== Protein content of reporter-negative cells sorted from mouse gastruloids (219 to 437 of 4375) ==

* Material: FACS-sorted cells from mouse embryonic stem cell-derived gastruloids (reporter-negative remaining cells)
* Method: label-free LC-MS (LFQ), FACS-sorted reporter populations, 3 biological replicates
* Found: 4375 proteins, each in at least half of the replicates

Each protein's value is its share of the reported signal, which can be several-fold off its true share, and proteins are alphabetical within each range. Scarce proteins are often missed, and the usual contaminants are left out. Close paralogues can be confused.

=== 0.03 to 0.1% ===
* Aars1 (Alanine--tRNA ligase, cytoplasmic)
* Abce1 (ATP-binding cassette sub-family E member 1)
* Aco2 (Aconitate hydratase, mitochondrial)
* Actg1 (Gamma actin-like protein)
* Adh5 (Alcohol dehydrogenase class-3)
* Ahsa1 (Activator of 90 kDa heat shock protein ATPase homolog 1)
* Aldh2 (Aldehyde dehydrogenase, mitochondrial)
* Alyref (THO complex subunit 4)
* Anp32b (Acidic leucine-rich nuclear phosphoprotein 32 family member B)
* Ap2b1 (AP-2 complex subunit beta)
* Apex1 (DNA repair nuclease/redox regulator APEX1)
* Arf1/Arf3 (ADP-ribosylation factor 1)
* Asns (Asparagine synthetase [glutamine-hydrolyzing])
* Atic (Bifunctional purine biosynthesis protein ATIC)
* Atp2a2 (Sarcoplasmic/endoplasmic reticulum calcium ATPase 2)
* Atxn10 (Ataxin-10)
* Blmh (Bleomycin hydrolase)
* Btf3 (Transcription factor BTF3)
* Bzw1 (eIF5-mimic protein 2)
* Cacybp (Calcyclin-binding protein)
* Cap1 (Adenylyl cyclase-associated protein 1)
* Caprin1 (Caprin-1)
* Cdc37 (Hsp90 co-chaperone Cdc37)
* Copa (Coatomer subunit alpha)
* Copb1 (Coatomer subunit beta)
* Cs (Citrate synthase, mitochondrial)
* Dars1 (Aspartate--tRNA ligase, cytoplasmic)
* Ddx1 (ATP-dependent RNA helicase DDX1)
* Dhx15 (ATP-dependent RNA helicase DHX15)
* Dnaja2 (DnaJ homolog subfamily A member 2)
* Dnmt1 (DNA (cytosine-5)-methyltransferase 1)
* Dpp3 (Dipeptidyl peptidase 3)
* Dpysl2 (Dihydropyrimidinase-related protein 2)
* Eif2s1 (Eukaryotic translation initiation factor 2 subunit 1)
* Eif2s3x/Eif2s3y (Eukaryotic translation initiation factor 2 subunit 3, X-linked)
* Eif3b (Eukaryotic translation initiation factor 3 subunit B)
* Eif3c (Eukaryotic translation initiation factor 3 subunit C)
* Eif3e (Eukaryotic translation initiation factor 3 subunit E)
* Eif3f (Eukaryotic translation initiation factor 3 subunit F)
* Eif3i (Eukaryotic translation initiation factor 3 subunit I)
* Eif3l (Eukaryotic translation initiation factor 3 subunit L)
* Eif4g1 (Eukaryotic translation initiation factor 4 gamma 1)
* Elavl1 (ELAV-like protein 1)
* Fbl (rRNA 2'-O-methyltransferase fibrillarin)
* Fdps (Farnesyl pyrophosphate synthase)
* Fh (Fumarate hydratase, mitochondrial)
* Fubp1 (Far upstream element-binding protein 1)
* Fus (RNA-binding protein FUS)
* Ganab (Neutral alpha-glucosidase AB)
* Gcn1 (Stalled ribosome sensor GCN1)
* Glo1 (Lactoylglutathione lyase)
* Glrx3 (Glutaredoxin-3)
* Gpt2 (Alanine aminotransferase 2)
* Gsta4 (Glutathione S-transferase A4)
* Gtf2i (General transcription factor II-I)
* H1-2 (Histone H1.2)
* Hcfc1 (Host cell factor 1)
* Heatr1 (HEAT repeat-containing protein 1)
* Hmgb1 (High mobility group protein B1)
* Hmgcs1 (Hydroxymethylglutaryl-CoA synthase, cytoplasmic)
* Hnrnpa0 (Heterogeneous nuclear ribonucleoprotein A0)
* Hsph1 (Heat shock protein 105 kDa)
* Huwe1 (E3 ubiquitin-protein ligase HUWE1)
* Hyou1 (Hypoxia up-regulated protein 1)
* Iars1 (Isoleucine--tRNA ligase, cytoplasmic)
* Idh1 (Isocitrate dehydrogenase [NADP] cytoplasmic)
* Igf2bp3 (Insulin-like growth factor 2 mRNA-binding protein 3)
* Ilf3 (Interleukin enhancer-binding factor 3)
* Immt (MICOS complex subunit Mic60)
* Ipo7 (Importin-7)
* Iqgap1 (Ras GTPase-activating-like protein IQGAP1)
* Kars1 (Lysine--tRNA ligase)
* Khsrp (Far upstream element-binding protein 2)
* Lars1 (Leucine--tRNA ligase, cytoplasmic)
* Lig1 (DNA ligase 1)
* Lrpprc (Leucine-rich PPR motif-containing protein, mitochondrial)
* Lrrc59 (Leucine-rich repeat-containing protein 59)
* Map1b (Microtubule-associated protein 1B)
* Mapk1 (Mitogen-activated protein kinase 1)
* Mat2a (S-adenosylmethionine synthase isoform type-2)
* Mcm2 (DNA replication licensing factor MCM2)
* Mcm4 (DNA replication licensing factor MCM4)
* Mdn1 (Midasin)
* Mif (Macrophage migration inhibitory factor)
* Mki67 (Proliferation marker protein Ki-67)
* Msh2 (DNA mismatch repair protein Msh2)
* Msh6 (DNA mismatch repair protein Msh6)
* Msn (Moesin)
* Mthfd1l (Monofunctional C1-tetrahydrofolate synthase, mitochondrial)
* Naa15 (N-alpha-acetyltransferase 15, NatA auxiliary subunit)
* Naca (Nascent polypeptide-associated complex subunit alpha, muscle-specific form)
* Nedd4 (E3 ubiquitin-protein ligase NEDD4)
* Nme1 (Nucleoside diphosphate kinase A)
* Nolc1 (Nucleolar and coiled-body phosphoprotein 1)
* Nploc4 (Nuclear protein localization protein 4 homolog)
* Nsun2 (RNA cytosine C(5)-methyltransferase NSUN2)
* Numa1 (Nuclear mitotic apparatus protein 1)
* Nup93 (Nuclear pore complex protein Nup93)
* Oat (Ornithine aminotransferase, mitochondrial)
* Paics (Bifunctional phosphoribosylaminoimidazole carboxylase/phosphoribosylaminoimidazole succinocarboxamide synthetase)
* Park7 (Parkinson disease protein 7 homolog)
* Parp1 (Poly [ADP-ribose] polymerase 1)
* Pdcd11 (Protein RRP5 homolog)
* Pdia4 (Protein disulfide-isomerase A4)
* Pebp1 (Phosphatidylethanolamine-binding protein 1)
* Pfas (Phosphoribosylformylglycinamidine synthase)
* Pfkl (ATP-dependent 6-phosphofructokinase, liver type)
* Pgd (6-phosphogluconate dehydrogenase, decarboxylating)
* Phgdh (D-3-phosphoglycerate dehydrogenase)
* Ppa1 (Inorganic pyrophosphatase)
* Ppib (Peptidyl-prolyl cis-trans isomerase B)
* Ppid (Peptidyl-prolyl cis-trans isomerase D)
* Ppp1ca (Serine/threonine-protein phosphatase PP1-alpha catalytic subunit)
* Prdx4 (Peroxiredoxin-4)
* Prdx6 (Peroxiredoxin-6)
* Prmt1 (Protein arginine N-methyltransferase 1)
* Prpf19 (Pre-mRNA-processing factor 19)
* Psma1 (Proteasome subunit alpha type-1)
* Psma3 (Proteasome subunit alpha type-3)
* Psma4 (Proteasome subunit alpha type-4)
* Psma6 (Proteasome subunit alpha type-6)
* Psma7 (Proteasome subunit alpha type-7)
* Psmb2 (Proteasome subunit beta type-2)
* Psmb5 (Proteasome subunit beta type-5)
* Psmc1 (26S proteasome regulatory subunit 4)
* Psmc2 (26S proteasome regulatory subunit 7)
* Psmc3 (26S proteasome regulatory subunit 6A)
* Psmc4 (26S proteasome regulatory subunit 6B)
* Psmc5 (26S proteasome regulatory subunit 8)
* Psmc6 (26S proteasome regulatory subunit 10B)
* Psmd1 (26S proteasome non-ATPase regulatory subunit 1)
* Psmd11 (26S proteasome non-ATPase regulatory subunit 11)
* Psmd12 (26S proteasome non-ATPase regulatory subunit 12)
* Psmd13 (26S proteasome non-ATPase regulatory subunit 13)
* Psmd3 (26S proteasome non-ATPase regulatory subunit 3)
* Psmd6 (26S proteasome non-ATPase regulatory subunit 6)
* Psph (Phosphoserine phosphatase)
* Ptges3 (Prostaglandin E synthase 3)
* Raly (RNA-binding protein Raly)
* Ranbp1 (Ran-specific GTPase-activating protein)
* Ranbp2 (E3 SUMO-protein ligase RanBP2)
* Rangap1 (Ran GTPase-activating protein 1)
* Rbbp7 (Histone-binding protein RBBP7)
* Rbm14 (RNA-binding protein 14)
* Rbm3 (RNA-binding protein 3)
* Rbmxl1 (RNA binding motif protein, X-linked-like-1)
* Rcc2 (Protein RCC2)
* Rpl13a (Large ribosomal subunit protein uL13)
* Rpl18a (Large ribosomal subunit protein eL20)
* Rpl19 (Large ribosomal subunit protein eL19)
* Rpl21 (Large ribosomal subunit protein eL21)
* Rpl22 (Large ribosomal subunit protein eL22)
* Rpl29 (Large ribosomal subunit protein eL29)
* Rpl32 (Large ribosomal subunit protein eL32)
* Rpl34 (Large ribosomal subunit protein eL34)
* Rpl35 (Large ribosomal subunit protein uL29)
* Rpl35a (Large ribosomal subunit protein eL33)
* Rpl36 (Large ribosomal subunit protein eL36)
* Rpn1 (Dolichyl-diphosphooligosaccharide--protein glycosyltransferase subunit 1)
* Rpn2 (Dolichyl-diphosphooligosaccharide--protein glycosyltransferase subunit 2)
* Rps17 (Small ribosomal subunit protein eS17)
* Rps23 (Small ribosomal subunit protein uS12)
* Rps24 (Small ribosomal subunit protein eS24)
* Rps26 (Small ribosomal subunit protein eS26)
* Rps27 (Small ribosomal subunit protein eS27)
* Rps28 (Small ribosomal subunit protein eS28)
* Rrm1 (Ribonucleoside-diphosphate reductase large subunit)
* Rrp12 (RRP12-like protein)
* Rsl1d1 (Ribosomal L1 domain-containing protein 1)
* Rtcb (RNA-splicing ligase RtcB homolog)
* Rtn4 (Reticulon-4)
* Ruvbl1 (RuvB-like 1)
* Ruvbl2 (RuvB-like 2)
* Sae1 (SUMO-activating enzyme subunit 1)
* Sdha (Succinate dehydrogenase [ubiquinone] flavoprotein subunit, mitochondrial)
* Sf3a1 (Splicing factor 3A subunit 1)
* Sf3b1 (Splicing factor 3B subunit 1)
* Sf3b2 (Splicing factor 3B subunit 2)
* Sf3b3 (Splicing factor 3B subunit 3)
* Shmt2 (Serine hydroxymethyltransferase, mitochondrial)
* Slc25a3 (Solute carrier family 25 member 3)
* Slc2a1 (Solute carrier family 2, facilitated glucose transporter member 1)
* Smarca5 (SWI/SNF-related matrix-associated actin-dependent regulator of chromatin subfamily A member 5)
* Smarcc1 (SWI/SNF complex subunit SMARCC1)
* Snrpd2 (Small nuclear ribonucleoprotein Sm D2)
* Snrpd3 (Small nuclear ribonucleoprotein Sm D3)
* Sptbn1 (Spectrin beta chain, non-erythrocytic 1)
* Srm (Spermidine synthase)
* Srrm2 (Serine/arginine repetitive matrix protein 2)
* Srsf2 (Serine/arginine-rich splicing factor 2)
* Srsf3 (Serine/arginine-rich splicing factor 3)
* Srsf6 (Serine/arginine-rich splicing factor 6)
* Ssb (Lupus La protein homolog)
* Ssrp1 (FACT complex subunit SSRP1)
* St13 (Hsc70-interacting protein)
* Syncrip (Heterogeneous nuclear ribonucleoprotein Q)
* Taldo1 (Transaldolase)
* Tars1 (Threonine--tRNA ligase 1, cytoplasmic)
* Thop1 (Thimet oligopeptidase)
* Tnpo1 (Transportin-1)
* Top1 (DNA topoisomerase 1)
* Tpm3 (Tpm3 protein)
* Tpr (Nucleoprotein TPR)
* Tpt1 (Translationally-controlled tumor protein)
* Tufm (Elongation factor Tu, mitochondrial)
* Txnrd1 (Thioredoxin reductase 1, cytoplasmic)
* U2af1 (Splicing factor U2AF 35 kDa subunit)
* Ube2n (Ubiquitin-conjugating enzyme E2 N)
* Umps (Uridine 5'-monophosphate synthase)
* Uqcrc2 (Cytochrome b-c1 complex subunit 2, mitochondrial)
* Usp5 (Ubiquitin carboxyl-terminal hydrolase 5)
* Utp20 (Small subunit processome component 20 homolog)
* Vars1 (Valine--tRNA ligase)
* Vdac2 (Non-selective voltage-gated ion channel VDAC2)
* Yars1 (Tyrosine--tRNA ligase, cytoplasmic)
* Ybx1 (Y-box-binding protein 1)
* Ywhab (14-3-3 protein beta/alpha)
* Ywhag (14-3-3 protein gamma)
* Ywhah (14-3-3 protein eta)